# Fbxl17l1 – F-box and leucine-rich repeat protein 17 like 1 in Rattus norvegicus

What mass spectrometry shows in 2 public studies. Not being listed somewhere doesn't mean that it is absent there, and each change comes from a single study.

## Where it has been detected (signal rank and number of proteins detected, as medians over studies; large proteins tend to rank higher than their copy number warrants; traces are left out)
spinal cord [no. 4800 of 7100 (1 study)]
INS-1E cells [no. 7000 of 10000 (1 study)]

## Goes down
cryoapplication spinal cord injury site vs intact (15 h) [spinal cord of adult Sprague-Dawley rats]: 1.6× (n=2)